Sus scrofa OSBPL8, Oxysterol-binding protein [I3LKX6]

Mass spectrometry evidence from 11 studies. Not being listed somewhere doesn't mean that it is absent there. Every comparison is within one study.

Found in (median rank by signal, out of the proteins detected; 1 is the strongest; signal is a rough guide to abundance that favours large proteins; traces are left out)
granulosa cells — #840 of 3700 (2 studies, 670 to 1000)
peripheral blood mononuclear cells — #1100 of 2800 (1 study)
proximal colon — #1700 of 3500 (1 study)
lung — #2300 of 6100 (1 study)
caudate nucleus — #2200 of 5100 (1 study)
anterior pituitary cells — #2600 of 6400 (1 study)
pancreas — #2700 of 6900 (1 study)
pancreatic ductal organoids — #3100 of 8300 (1 study)
cerebral cortex — #2400 of 4600 (1 study)
endometrium — #3500 of 5100 (1 study)
pituitary gland — #4300 of 6400 (1 study)